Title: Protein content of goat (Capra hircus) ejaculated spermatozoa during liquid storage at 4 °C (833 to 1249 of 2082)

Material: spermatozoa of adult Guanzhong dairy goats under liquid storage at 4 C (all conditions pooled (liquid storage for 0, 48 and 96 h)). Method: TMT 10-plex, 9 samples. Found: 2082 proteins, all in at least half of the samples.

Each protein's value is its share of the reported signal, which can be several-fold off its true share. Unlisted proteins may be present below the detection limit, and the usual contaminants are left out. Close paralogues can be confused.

rank	gene_or_accession	description	abundance (%)
833	XP_017921163.1	NAD kinase 2, mitochondrial isoform X2	0.028
834	XP_013826835.1	binder of sperm protein homolog 1	0.028
835	XP_017922425.1	glycerate kinase isoform X1	0.028
836	XP_017899382.1	cAMP-dependent protein kinase catalytic subunit PRKX isoform X1	0.028
837	XP_005685724.1	peptidyl-prolyl cis-trans isomerase B	0.028
838	XP_017894251.1	large proline-rich protein BAG6 isoform X2	0.028
839	XP_017908826.1	protein-L-isoaspartate(D-aspartate) O-methyltransferase	0.028
840	XP_005675335.1	NADH dehydrogenase [ubiquinone] 1 beta subcomplex subunit 5, mitochondrial	0.028
841	XP_005685318.1	protein arginine N-methyltransferase 5 isoform X1	0.028
842	XP_005683034.1	nucleoside diphosphate kinase homolog 5	0.028
843	XP_017910232.1	serine/threonine kinase-like domain-containing protein STKLD1	0.028
844	XP_017906622.1	tartrate-resistant acid phosphatase type 5	0.028
845	XP_017893722.1	ADP-ribosylation factor-like protein 8B	0.028
846	XP_017917884.1	mitochondrial import inner membrane translocase subunit TIM50 isoform X4	0.028
847	XP_017904042.1	ubiquitin carboxyl-terminal hydrolase 5 isoform X3	0.028
848	XP_017915656.1	3(2),5-bisphosphate nucleotidase 1 isoform X4	0.028
849	XP_017908917.1	superoxide dismutase	0.028
850	XP_013820961.1	ubiquitin-conjugating enzyme E2 R1	0.028
851	XP_017895097.1	thioredoxin-like protein 1 isoform X3	0.028
852	XP_017911925.1	dnaJ homolog subfamily C member 3 isoform X2	0.028
853	XP_005692217.1	nuclear transport factor 2	0.028
854	XP_017907591.1	protein FAM205A-like	0.028
855	XP_005698575.2	enolase 4	0.028
856	XP_017904240.1	85/88 kDa calcium-independent phospholipase A2 isoform X2	0.028
857	XP_005683632.1	disintegrin and metalloproteinase domain-containing protein 20-like	0.028
858	XP_017912056.1	nucleoporin p58/p45	0.027
859	XP_005682033.1	grpE protein homolog 1, mitochondrial	0.027
860	XP_017913631.1	collagen alpha-1(XIV) chain isoform X2	0.027
861	XP_017921289.1	uncharacterized protein C5orf49 homolog	0.027
862	XP_017910754.1	EGF-containing fibulin-like extracellular matrix protein 1 isoform X1	0.027
863	XP_017904268.1	dynein light chain 4, axonemal	0.027
864	XP_005699899.1	ubiquitin thioesterase OTUB1	0.027
865	XP_005678256.1	dnaJ homolog subfamily B member 4	0.027
866	XP_005677396.1	NAD(P)H-hydrate epimerase isoform X1	0.027
867	XP_017906615.1	glucosidase 2 subunit beta isoform X2	0.027
868	XP_017915152.1	complement C1q tumor necrosis factor-related protein 5	0.027
869	XP_005686683.1	polyribonucleotide nucleotidyltransferase 1, mitochondrial isoform X1	0.027
870	XP_017898402.1	O-acetyl-ADP-ribose deacetylase MACROD1	0.027
871	XP_017900013.1	acyl-coenzyme A thioesterase 13 isoform X2	0.026
872	XP_017902881.1	calcium-binding mitochondrial carrier protein Aralar2 isoform X2	0.026
873	XP_017904933.1	OCIA domain-containing protein 1 isoform X1	0.026
874	XP_017895400.1	protein phosphatase 1 regulatory subunit 7 isoform X5	0.026
875	XP_005679786.1	GLIPR1-like protein 2, partial	0.026
876	XP_017903772.1	myosin-9	0.026
877	XP_005681874.1	uncharacterized protein C4orf22 homolog isoform X3	0.026
878	XP_005694649.1	methylcrotonoyl-CoA carboxylase beta chain, mitochondrial	0.026
879	XP_017913924.1	brefeldin A-inhibited guanine nucleotide-exchange protein 1	0.026
880	XP_005689410.2	protein DDI1 homolog 1	0.026
881	XP_005675608.2	serotransferrin	0.026
882	XP_005688581.1	protein NDRG3 isoform X3	0.026
883	XP_017896325.1	target of rapamycin complex subunit LST8 isoform X1	0.026
884	XP_005699063.2	dihydroxyacetone phosphate acyltransferase	0.026
885	XP_017897274.1	LETM1 domain-containing protein LETM2, mitochondrial isoform X1	0.026
886	XP_005699836.1	neutral alpha-glucosidase AB isoform X2	0.026
887	XP_005698627.1	uncharacterized protein C10orf120 homolog	0.025
888	XP_005678493.2	nardilysin isoform X1	0.025
889	XP_017921123.1	ran-binding protein 17	0.025
890	XP_017914002.1	V-type proton ATPase subunit H isoform X2	0.025
891	XP_017909884.1	leucine-rich repeat-containing protein 57	0.025
892	RIDA	2-iminobutanoate/2-iminopropanoate deaminase	0.025
893	XP_017911849.1	ATP-dependent (S)-NAD(P)H-hydrate dehydratase isoform X4	0.025
894	XP_005691485.1	sarcoplasmic/endoplasmic reticulum calcium ATPase 2	0.025
895	XP_005675100.1	ropporin-1A	0.025
896	XP_005698431.1	alpha-centractin	0.025
897	XP_017912362.1	WAP four-disulfide core domain protein 6-like	0.025
898	XP_005677670.2	26S proteasome non-ATPase regulatory subunit 4 isoform X2	0.025
899	XP_017920228.1	fatty aldehyde dehydrogenase isoform X2	0.025
900	XP_017897069.1	spermadhesin-1	0.025
901	XP_005678591.1	peroxiredoxin-1	0.025
902	XP_017911888.1	citrate lyase subunit beta-like protein, mitochondrial isoform X1	0.025
903	XP_017922123.1	ubiquitin carboxyl-terminal hydrolase 4 isoform X3	0.025
904	XP_013820554.1	glutaryl-CoA dehydrogenase, mitochondrial	0.025
905	XP_005689622.1	heat shock cognate 71 kDa protein isoform X1	0.025
906	XP_005681418.2	sodium/hydrogen exchanger 9B1	0.025
907	XP_017895340.1	putative serine protease 41	0.025
908	XP_005682316.2	relaxin-3	0.025
909	XP_005678757.1	trafficking protein particle complex subunit 3 isoform X3	0.025
910	XP_017913306.1	testis-specific serine/threonine-protein kinase 3	0.025
911	XP_017904654.1	annexin A5	0.025
912	XP_017908903.1	protein SERAC1	0.025
913	XP_017913226.1	adenosylhomocysteinase	0.025
914	XP_017917047.1	calmegin	0.025
915	XP_005682573.1	MICOS complex subunit MIC13 isoform X2	0.024
916	XP_017900845.1	LOW QUALITY PROTEIN: rab GDP dissociation inhibitor alpha	0.024
917	XP_017900352.1	tricarboxylate transport protein, mitochondrial	0.024
918	XP_017895020.1	lisH domain and HEAT repeat-containing protein KIAA1468 homolog isoform X1	0.024
919	XP_017905876.1	S-phase kinase-associated protein 1	0.024
920	XP_017905319.1	cilia- and flagella-associated protein 99	0.024
921	XP_017916908.1	syntaxin-2 isoform X2	0.024
922	XP_017915427.1	dynein heavy chain 14, axonemal	0.024
923	XP_005697604.1	protein disulfide-isomerase-like protein of the testis	0.024
924	XP_005684920.3	plasma alpha-L-fucosidase	0.024
925	XP_017908259.1	putative spermatogenesis-associated protein 31D4	0.024
926	XP_017914045.1	NADH dehydrogenase [ubiquinone] 1 beta subcomplex subunit 9 isoform X1	0.024
927	XP_017914579.1	phosphatidylglycerophosphatase and protein-tyrosine phosphatase 1	0.024
928	XP_017901842.1	C-reactive protein	0.024
929	XP_017904562.1	hsc70-interacting protein	0.024
930	XP_017893895.1	MICOS complex subunit MIC25	0.024
931	XP_017911751.1	Sjoegren syndrome nuclear autoantigen 1	0.024
932	XP_005679768.1	tetraspanin-8	0.024
933	XP_017913931.1	centrosome and spindle pole-associated protein 1 isoform X7	0.024
934	XP_005677456.2	metaxin-1	0.024
935	XP_013827505.2	uncharacterized protein LOC102188368	0.024
936	XP_017921939.1	cytochrome c oxidase subunit 5A, mitochondrial	0.024
937	NP_001274498.1	ras-related protein Rab-8A	0.024
938	XP_017911750.1	transmembrane protein 210 isoform X2	0.024
939	XP_017920591.1	2,3-cyclic-nucleotide 3-phosphodiesterase isoform X2	0.024
940	XP_013825185.2	caseinolytic peptidase B protein homolog isoform X1	0.024
941	XP_005675045.2	NADH dehydrogenase [ubiquinone] 1 beta subcomplex subunit 4	0.024
942	XP_005688398.2	beta-defensin 129	0.023
943	XP_013827945.1	lanC-like protein 1	0.023
944	XP_017914401.1	long-chain-fatty-acid--CoA ligase 3	0.023
945	XP_017893973.1	serine protease 44-like	0.023
946	XP_017908985.1	tctex1 domain-containing protein 3	0.023
947	XP_005687188.1	serine/threonine-protein phosphatase 6 catalytic subunit	0.023
948	XP_013825685.2	6-phosphogluconate dehydrogenase, decarboxylating	0.023
949	XP_017908607.1	prolyl endopeptidase	0.023
950	XP_013823176.1	uncharacterized protein C2orf73 homolog	0.023
951	XP_013818711.1	SRSF protein kinase 2 isoform X9	0.023
952	XP_005689321.1	regulator of microtubule dynamics protein 1 isoform X1	0.023
953	XP_017907660.1	clathrin light chain A isoform X4	0.023
954	XP_005679964.1	aladin	0.023
955	XP_005685011.1	plasminogen	0.023
956	XP_005679500.1	calumenin isoform X1	0.023
957	XP_017894710.1	NAD-dependent protein deacylase sirtuin-5, mitochondrial	0.023
958	XP_017909754.1	insulin-like growth factor-binding protein 5 isoform X3	0.023
959	XP_017898833.1	cathepsin D	0.023
960	XP_005685967.1	proteasome subunit alpha type-3	0.023
961	XP_017899487.1	MICOS complex subunit MIC26	0.023
962	XP_017896188.1	serine/threonine/tyrosine-interacting-like protein 1 isoform X1	0.023
963	XP_017909855.1	L-2-hydroxyglutarate dehydrogenase, mitochondrial isoform X1	0.023
964	XP_005675560.2	tripartite motif-containing protein 42	0.023
965	XP_017894844.1	thioredoxin domain-containing protein 2	0.023
966	XP_017894434.1	tubulin beta-2A chain	0.023
967	XP_017912394.1	eppin	0.022
968	XP_005686044.2	uncharacterized protein C14orf53 homolog	0.022
969	XP_005697708.1	eukaryotic translation initiation factor 3 subunit C	0.022
970	XP_017899858.1	radial spoke head 14 homolog	0.022
971	NP_001272538.1	ferritin heavy chain	0.022
972	XP_017922399.1	protein FAM198A isoform X2	0.022
973	XP_005698883.1	putative aspartate aminotransferase, cytoplasmic 2	0.022
974	XP_017894117.1	valine--tRNA ligase isoform X4	0.022
975	XP_005683631.2	disintegrin and metalloproteinase domain-containing protein 20-like	0.022
976	XP_005700422.1	actin-related protein T1	0.022
977	XP_013818944.1	uncharacterized protein LOC106502056	0.022
978	XP_005686552.2	NADH dehydrogenase [ubiquinone] complex I, assembly factor 7 isoform X1	0.022
979	XP_005677233.1	nitrilase homolog 1 isoform X2	0.022
980	XP_005688355.1	ATP synthase subunit epsilon, mitochondrial	0.022
981	XP_017920291.1	5(3)-deoxyribonucleotidase, mitochondrial	0.022
982	XP_005700876.1	NADH dehydrogenase [ubiquinone] 1 beta subcomplex subunit 11, mitochondrial	0.022
983	XP_017910729.1	acylphosphatase-2 isoform X2	0.022
984	XP_005679594.1	single-stranded DNA-binding protein, mitochondrial	0.022
985	XP_017906272.1	small glutamine-rich tetratricopeptide repeat-containing protein alpha	0.022
986	XP_017920080.1	sex hormone-binding globulin isoform X1	0.022
987	XP_005695957.1	IQ domain-containing protein F5	0.021
988	XP_017913225.1	agouti-signaling protein	0.021
989	XP_017911843.1	probable cysteine--tRNA ligase, mitochondrial isoform X2	0.021
990	XP_005691003.2	regulator of G-protein signaling protein-like	0.021
991	XP_005676109.1	26S proteasome non-ATPase regulatory subunit 14	0.021
992	XP_005687183.1	proteasome subunit beta type-7	0.021
993	XP_005700741.1	uncharacterized protein CXorf65 homolog	0.021
994	XP_017908243.1	beta-defensin 43-like	0.021
995	XP_005692920.3	protein FAM71E1 isoform X2	0.021
996	XP_005692545.2	WD repeat-containing protein 88	0.021
997	XP_005697552.1	calcium-regulated heat-stable protein 1	0.021
998	XP_005692515.2	V-type proton ATPase subunit d 1	0.021
999	XP_017907267.1	cathepsin B isoform X1	0.021
1000	XP_017915917.1	espin	0.021
1001	XP_017906539.1	cAMP-specific 3,5-cyclic phosphodiesterase 4A isoform X6	0.021
1002	XP_017898611.1	glycogen synthase kinase-3 beta isoform X4	0.021
1003	XP_017921941.1	glutaredoxin-related protein 5, mitochondrial	0.021
1004	XP_017905242.1	prominin-1 isoform X5	0.021
1005	XP_017904833.1	phosphatidylinositol 4-kinase type 2-beta	0.021
1006	XP_005688180.1	cystatin-13-like	0.021
1007	XP_017902974.1	methylcrotonoyl-CoA carboxylase subunit alpha, mitochondrial isoform X2	0.021
1008	XP_017904358.1	malonyl-CoA-acyl carrier protein transacylase, mitochondrial isoform X1	0.02
1009	XP_017903854.1	synaptosomal-associated protein 23	0.02
1010	XP_017913718.1	retinal rod rhodopsin-sensitive cGMP 3,5-cyclic phosphodiesterase subunit delta	0.02
1011	XP_017893729.1	uncharacterized protein KIAA1257 homolog isoform X2	0.02
1012	XP_017920415.1	phosphoethanolamine/phosphocholine phosphatase isoform X3	0.02
1013	XP_017902495.1	cytochrome c oxidase assembly factor 1 homolog	0.02
1014	XP_017897968.1	redox-regulatory protein FAM213A isoform X3	0.02
1015	XP_017899897.1	radial spoke head 14 homolog isoform X3	0.02
1016	XP_005678769.1	proteasome subunit beta type-2	0.02
1017	XP_005677515.1	uncharacterized protein C1orf189 homolog	0.02
1018	XP_017919400.1	inward rectifier potassium channel 16	0.02
1019	NP_001272558.1	fatty acid synthase	0.02
1020	XP_005693610.1	solute carrier family 25 member 35	0.02
1021	XP_017905327.1	nicotinamide/nicotinic acid mononucleotide adenylyltransferase 3	0.02
1022	XP_005709775.1	LOW QUALITY PROTEIN: disintegrin and metalloproteinase domain-containing protein 20	0.02
1023	XP_017902598.1	glycine--tRNA ligase	0.02
1024	XP_017916571.1	iron-sulfur cluster assembly enzyme ISCU, mitochondrial	0.02
1025	XP_013825034.2	ovochymase-2	0.019
1026	XP_017902567.1	cytochrome c	0.019
1027	XP_017908360.1	cytochrome c oxidase subunit 7A2, mitochondrial	0.019
1028	XP_017906741.1	UV excision repair protein RAD23 homolog A isoform X2	0.019
1029	XP_017906601.1	coiled-coil domain-containing protein 159 isoform X4	0.019
1030	XP_017911677.1	UPF0691 protein C9orf116 homolog isoform X1	0.019
1031	XP_017913956.1	gamma-glutamyl hydrolase	0.019
1032	XP_005676425.1	amyotrophic lateral sclerosis 2 chromosomal region candidate gene 12 protein isoform X2	0.019
1033	XP_017898667.1	sialate O-acetylesterase isoform X4	0.019
1034	XP_017918013.1	phospholipase A2 inhibitor and Ly6/PLAUR domain-containing protein-like isoform X1	0.019
1035	XP_005678566.1	cytochrome b-c1 complex subunit 6, mitochondrial	0.019
1036	XP_017917352.1	adenine phosphoribosyltransferase	0.019
1037	XP_017911985.1	ceroid-lipofuscinosis neuronal protein 5	0.019
1038	XP_005688606.2	bactericidal permeability-increasing protein isoform X4	0.019
1039	XP_017916894.1	BRI3-binding protein	0.019
1040	XP_017910727.1	alkaline phosphatase, tissue-nonspecific isozyme	0.019
1041	XP_005700871.1	protein XRP2	0.019
1042	XP_017915877.1	GDH/6PGL endoplasmic bifunctional protein isoform X2	0.019
1043	XP_005685257.3	epimerase family protein SDR39U1 isoform X1	0.019
1044	XP_017916145.1	axonemal dynein light chain domain-containing protein 1	0.019
1045	XP_005680797.1	lamin tail domain-containing protein 1	0.019
1046	XP_013828073.2	CMT1A duplicated region transcript 1 protein	0.019
1047	XP_013822736.2	HEAT repeat-containing protein 4 isoform X2	0.019
1048	XP_017902723.1	synaptophysin-like protein 1 isoform X2	0.019
1049	XP_013819934.2	nephronectin isoform X5	0.019
1050	XP_017906484.1	ras-related protein Rab-11B	0.019
1051	XP_005697480.2	acylpyruvase FAHD1, mitochondrial	0.018
1052	XP_005679174.1	EF-hand calcium-binding domain-containing protein 10	0.018
1053	XP_017908373.1	unconventional myosin-VI isoform X3	0.018
1054	XP_005684880.2	5-nucleotidase	0.018
1055	XP_017922726.1	thioredoxin reductase 3 isoform X1	0.018
1056	XP_013818957.1	carboxypeptidase A5 isoform X2	0.018
1057	XP_017910621.1	regulator of microtubule dynamics protein 2 isoform X1	0.018
1058	XP_017911305.1	tetratricopeptide repeat protein 16	0.018
1059	XP_005692572.3	calpain small subunit 1	0.018
1060	XP_017904128.1	peptidyl-prolyl cis-trans isomerase FKBP4	0.018
1061	XP_013817938.2	protein pitchfork	0.018
1062	XP_005685100.1	cysteine dioxygenase type 1	0.018
1063	XP_013826725.1	AP-1 complex subunit gamma-1 isoform X2	0.018
1064	XP_017895880.1	uncharacterized protein C16orf96 homolog	0.018
1065	XP_013829446.2	tubulin beta chain	0.018
1066	XP_005682576.2	arrestin domain-containing protein 5	0.018
1067	XP_017909308.1	beta-2-microglobulin	0.018
1068	XP_017913421.1	WAP four-disulfide core domain protein 3	0.018
1069	XP_017913619.1	glycosyl-phosphatidylinositol-anchored molecule-like protein	0.018
1070	XP_013824183.1	beta-defensin 118	0.018
1071	XP_017910670.1	protein phosphatase 1B isoform X2	0.018
1072	XP_005675277.1	mitochondrial import inner membrane translocase subunit TIM14 isoform X1	0.018
1073	XP_005697011.1	mitochondrial import inner membrane translocase subunit Tim21	0.018
1074	XP_005690799.1	dnaJ homolog subfamily C member 11	0.018
1075	XP_005682311.1	dnaJ homolog subfamily B member 1	0.018
1076	XP_013821695.1	fructose-bisphosphate aldolase B	0.018
1077	XP_017909073.1	kinesin-like protein KIF23 isoform X6	0.017
1078	XP_005675529.1	phospholipid scramblase 1	0.017
1079	XP_005696754.2	glutathione peroxidase 6	0.017
1080	XP_017916183.1	testicular spindle-associated protein SHCBP1L	0.017
1081	XP_005677474.1	FAD synthase	0.017
1082	XP_017905216.1	WD repeat-containing protein 1	0.017
1083	XP_017907279.1	carbonyl reductase family member 4 isoform X1	0.017
1084	XP_017904369.1	sorting and assembly machinery component 50 homolog	0.017
1085	XP_017908262.1	putative serine protease 47	0.017
1086	XP_017907076.1	ADP-ribosylation factor 1	0.017
1087	XP_013828137.2	1-phosphatidylinositol 4,5-bisphosphate phosphodiesterase delta-4	0.017
1088	XP_017914394.1	WD repeat and FYVE domain-containing protein 1	0.017
1089	XP_017894043.1	histone H3.1-like	0.017
1090	XP_017895984.1	mitochondrial import inner membrane translocase subunit TIM16	0.017
1091	XP_017908039.1	FSD1-like protein isoform X3	0.017
1092	NP_001272600.1	CD9 antigen	0.017
1093	XP_005691773.2	protein NipSnap homolog 1 isoform X2	0.017
1094	XP_017902003.1	disintegrin and metalloproteinase domain-containing protein 30	0.017
1095	XP_005701524.1	profilin-2-like	0.017
1096	PRNP	Major prion protein	0.017
1097	XP_017895178.1	cytosolic non-specific dipeptidase	0.017
1098	XP_005679538.1	testis-specific gene 13 protein	0.017
1099	XP_005683630.1	disintegrin and metalloproteinase domain-containing protein 29	0.017
1100	XP_005679461.1	NADH dehydrogenase [ubiquinone] 1 alpha subcomplex subunit 5	0.017
1101	XP_017908442.1	HD domain-containing protein 2	0.017
1102	XP_017910228.1	uncharacterized protein C9orf50 homolog	0.017
1103	XP_005684268.2	disintegrin and metalloproteinase domain-containing protein 7	0.017
1104	XP_005698901.1	disintegrin and metalloproteinase domain-containing protein 9	0.017
1105	XP_017899912.1	NAD-dependent protein deacetylase sirtuin-3, mitochondrial isoform X2	0.017
1106	XP_017921862.1	uncharacterized protein C2orf57 homolog	0.017
1107	XP_013825148.2	LOW QUALITY PROTEIN: ecto-ADP-ribosyltransferase 5	0.017
1108	XP_017912983.1	protein ABHD16B	0.017
1109	XP_017897452.1	peptide-N(4)-(N-acetyl-beta-glucosaminyl)asparagine amidase isoform X1	0.017
1110	XP_005678520.2	leucine-rich repeat and IQ domain-containing protein 3	0.017
1111	XP_005699438.2	protein FAM170B	0.017
1112	XP_017916592.1	mevalonate kinase isoform X2	0.016
1113	XP_005685312.1	proteasome subunit beta type-5	0.016
1114	XP_005690943.1	ankyrin repeat domain-containing protein 45	0.016
1115	XP_017913111.1	vesicle-associated membrane protein-associated protein B/C	0.016
1116	XP_005688515.1	BPI fold-containing family A member 3	0.016
1117	XP_017916691.1	leucine-rich repeat-containing protein 43	0.016
1118	XP_017914205.1	LOW QUALITY PROTEIN: WD repeat-containing protein 97	0.016
1119	XP_017904350.1	NADH-cytochrome b5 reductase 3 isoform X2	0.016
1120	XP_017915897.1	vesicle-associated membrane protein 3	0.016
1121	XP_005692499.2	CKLF-like MARVEL transmembrane domain-containing protein 1	0.016
1122	XP_017900182.1	amine oxidase [flavin-containing] A	0.016
1123	XP_017900049.1	probable proline--tRNA ligase, mitochondrial	0.016
1124	XP_005698453.2	NADH dehydrogenase [ubiquinone] 1 beta subcomplex subunit 8, mitochondrial isoform X1	0.016
1125	XP_017915429.1	maestro heat-like repeat-containing protein family member 9	0.016
1126	XP_005681884.1	enolase-phosphatase E1	0.016
1127	XP_005693520.1	proteasome subunit beta type-6	0.016
1128	XP_005700658.1	phosphoglycerate kinase 1	0.016
1129	XP_017894080.1	estradiol 17-beta-dehydrogenase 8 isoform X2	0.016
1130	XP_017907274.1	cathepsin L2 isoform X1	0.016
1131	XP_013823187.1	uncharacterized protein C2orf74 homolog	0.016
1132	XP_017916384.1	D-dopachrome decarboxylase isoform X2	0.016
1133	XP_017917365.1	acyl-CoA synthetase family member 3, mitochondrial isoform X2	0.016
1134	XP_017894540.1	uncharacterized protein LOC102175815	0.016
1135	XP_005680916.1	C-type lectin domain family 2 member F-like	0.016
1136	XP_005692237.1	cadherin-1	0.016
1137	XP_017894842.1	coiled-coil domain-containing protein 178	0.016
1138	XP_005676806.2	trans-2-enoyl-CoA reductase, mitochondrial isoform X3	0.016
1139	XP_005694036.1	DDB1- and CUL4-associated factor 7	0.016
1140	XP_005676639.2	tubulin alpha-1D chain	0.016
1141	XP_017908587.1	sorting nexin-3	0.016
1142	XP_017894989.1	gamma-soluble NSF attachment protein isoform X3	0.016
1143	XP_017917248.1	glycine cleavage system H protein, mitochondrial	0.016
1144	XP_017918198.1	sperm acrosome membrane-associated protein 4	0.016
1145	XP_017901512.1	bolA-like protein 1	0.016
1146	XP_005676244.2	aspartate--tRNA ligase, cytoplasmic	0.016
1147	XP_017922145.1	acylamino-acid-releasing enzyme isoform X1	0.016
1148	XP_013826958.1	dickkopf-like protein 1 isoform X1	0.016
1149	XP_005677646.1	RIIa domain-containing protein 1	0.016
1150	XP_017911167.1	14-3-3 protein theta	0.016
1151	XP_005678500.1	FAS-associated factor 1	0.016
1152	XP_017895348.1	lipopolysaccharide-induced tumor necrosis factor-alpha factor homolog	0.015
1153	XP_017906663.1	NADH dehydrogenase [ubiquinone] 1 beta subcomplex subunit 7	0.015
1154	XP_017906458.1	heterogeneous nuclear ribonucleoprotein M isoform X9	0.015
1155	XP_017919434.1	archaemetzincin-2	0.015
1156	XP_005680074.1	uncharacterized protein LOC102182479	0.015
1157	XP_017917708.1	NEDD4-like E3 ubiquitin-protein ligase WWP2	0.015
1158	XP_017909299.1	inactive ribonuclease-like protein 9	0.015
1159	XP_005696022.1	uncharacterized protein C3orf84 homolog	0.015
1160	XP_017919044.1	NEDD8-conjugating enzyme Ubc12	0.015
1161	XP_005709583.3	60S acidic ribosomal protein P0 isoform X1	0.015
1162	XP_017898837.1	toll-interacting protein isoform X1	0.015
1163	XP_005678701.1	palmitoyl-protein thioesterase 1	0.015
1164	XP_017894686.1	armadillo repeat-containing protein 12 isoform X2	0.015
1165	XP_005675282.2	fragile X mental retardation syndrome-related protein 1 isoform X6	0.015
1166	XP_017903508.1	phosphatidylinositol 5-phosphate 4-kinase type-2 gamma	0.015
1167	XP_005696631.1	chloride intracellular channel protein 1	0.015
1168	XP_017916362.1	importin-9 isoform X2	0.015
1169	XP_017913997.1	acyl-protein thioesterase 1	0.015
1170	XP_017896194.1	NADH dehydrogenase [ubiquinone] 1 beta subcomplex subunit 10	0.015
1171	XP_017899030.1	anoctamin-5 isoform X3	0.015
1172	XP_013832738.1	sperm mitochondrial-associated cysteine-rich protein	0.015
1173	XP_017909861.1	ADP-ribosylation factor 6	0.015
1174	XP_017905888.1	cytochrome b-c1 complex subunit 8	0.015
1175	XP_017921720.1	creatine kinase B-type	0.015
1176	XP_017913084.1	proteasome subunit alpha type-7 isoform X2	0.015
1177	XP_017921884.1	ataxin-3 isoform X3	0.015
1178	XP_017904837.1	lipase member I	0.015
1179	XP_017919085.1	nuclear protein localization protein 4 homolog	0.015
1180	XP_005689015.1	EF-hand calcium-binding domain-containing protein 1 isoform X2	0.015
1181	XP_017896392.1	heat shock protein beta-1	0.015
1182	XP_017901367.1	glutathione S-transferase Mu 1	0.015
1183	XP_017922226.1	serine protease 45	0.015
1184	XP_017907265.1	heterogeneous nuclear ribonucleoprotein K isoform X4	0.015
1185	XP_017915447.1	long-chain specific acyl-CoA dehydrogenase, mitochondrial	0.015
1186	XP_005691800.3	glutathione S-transferase theta-1	0.015
1187	XP_005685450.1	ribonuclease pancreatic	0.015
1188	XP_017922225.1	EF-hand calcium-binding domain-containing protein 12	0.015
1189	XP_017899981.1	complement component C8 gamma chain	0.015
1190	XP_005684382.1	haloacid dehalogenase-like hydrolase domain-containing protein 3	0.015
1191	XP_005697066.3	LOW QUALITY PROTEIN: trafficking protein particle complex subunit 8	0.015
1192	XP_017901884.1	thiosulfate sulfurtransferase/rhodanese-like domain-containing protein 1 isoform X1	0.014
1193	XP_005696341.1	lactoylglutathione lyase	0.014
1194	XP_017900987.1	protein FAM162A isoform X2	0.014
1195	XP_017899974.1	pyruvate dehydrogenase E1 component subunit alpha, somatic form, mitochondrial	0.014
1196	XP_017902345.1	acylglycerol kinase, mitochondrial	0.014
1197	XP_017916909.1	GTP-binding nuclear protein Ran	0.014
1198	XP_005679358.1	uncharacterized protein C7orf62 homolog	0.014
1199	XP_005683072.1	spermatogenesis-associated protein 24	0.014
1200	XP_017917260.1	heat shock factor-binding protein 1	0.014
1201	NP_001273894.1	ras-related protein Rab-1A	0.014
1202	XP_005688710.2	dolichol-phosphate mannosyltransferase subunit 1	0.014
1203	XP_017895426.1	serine/threonine-protein phosphatase 4 catalytic subunit	0.014
1204	XP_017918049.1	mitochondrial import receptor subunit TOM40 homolog	0.014
1205	XP_017902472.1	protein FAM3C	0.014
1206	XP_017905448.1	armadillo repeat-containing protein 8 isoform X4	0.014
1207	XP_017897634.1	growth hormone-inducible transmembrane protein isoform X1	0.014
1208	XP_005691057.2	spermatogenesis-associated protein 45	0.014
1209	XP_017901028.1	choline transporter-like protein 5	0.014
1210	XP_017904255.1	probable ATP-dependent RNA helicase DDX17 isoform X2	0.014
1211	XP_017916628.1	LOW QUALITY PROTEIN: eIF-2-alpha kinase activator GCN1	0.014
1212	XP_017897021.1	delta-1-pyrroline-5-carboxylate synthase isoform X2	0.014
1213	XP_017915426.1	spermatogenesis-associated protein 17	0.014
1214	XP_017912381.1	protein LKAAEAR1	0.014
1215	XP_005683286.1	probable tRNA(His) guanylyltransferase isoform X1	0.014
1216	XP_017912239.1	integral membrane protein 2B	0.014
1217	XP_017912905.1	sodium bicarbonate transporter-like protein 11 isoform X3	0.014
1218	XP_017902753.1	mitochondrial-processing peptidase subunit beta	0.014
1219	XP_017893955.1	protein FAM3D	0.014
1220	XP_017906361.1	UBX domain-containing protein 6 isoform X1	0.014
1221	XP_017920612.1	V-type proton ATPase 116 kDa subunit a isoform X4	0.014
1222	XP_005699894.1	atlastin-3 isoform X2	0.014
1223	XP_017918167.1	alpha-soluble NSF attachment protein	0.014
1224	XP_017917353.1	trafficking protein particle complex subunit 2-like protein isoform X1	0.014
1225	XP_017912372.1	LOW QUALITY PROTEIN: sodium- and chloride-dependent glycine transporter 1-like	0.014
1226	XP_017920208.1	tetratricopeptide repeat protein 19, mitochondrial isoform X1	0.014
1227	XP_013827018.1	AP-2 complex subunit sigma	0.014
1228	XP_017914977.1	NADH-cytochrome b5 reductase 2 isoform X2	0.014
1229	XP_017904480.1	protein SCO2 homolog, mitochondrial	0.014
1230	XP_017908719.1	ras-related protein Rab-5A	0.014
1231	XP_017916097.1	peroxiredoxin-6	0.014
1232	XP_005677458.2	glucosylceramidase	0.014
1233	XP_017893689.1	intestinal-type alkaline phosphatase	0.013
1234	XP_005684912.1	vacuolar protein sorting-associated protein VTA1 homolog isoform X2	0.013
1235	YP_004111306.1	NADH dehydrogenase subunit 5 (mitochondrion)	0.013
1236	XP_017901193.1	kynurenine--oxoglutarate transaminase 3 isoform X2	0.013
1237	XP_017907510.1	plasminogen receptor (KT) isoform X2	0.013
1238	XP_017910511.1	bolA-like protein 3	0.013
1239	XP_005678203.2	15 kDa selenoprotein	0.013
1240	XP_017909375.1	spermatogenesis-associated protein 7 isoform X4	0.013
1241	XP_017907126.1	solute carrier organic anion transporter family member 6A1	0.013
1242	XP_017907538.1	frataxin, mitochondrial	0.013
1243	XP_017920650.1	synaptic vesicle membrane protein VAT-1 homolog	0.013
1244	XP_005685292.3	dehydrogenase/reductase SDR family member 4	0.013
1245	XP_017898161.1	glycerophosphodiester phosphodiesterase domain-containing protein 4-like	0.013
1246	XP_017917068.1	methylmalonic aciduria type A protein, mitochondrial	0.013
1247	XP_017895591.1	testisin-like	0.013
1248	XP_005697928.1	ATP synthase subunit f, mitochondrial	0.013
1249	XP_017916474.1	NADH dehydrogenase [ubiquinone] 1 beta subcomplex subunit 3	0.013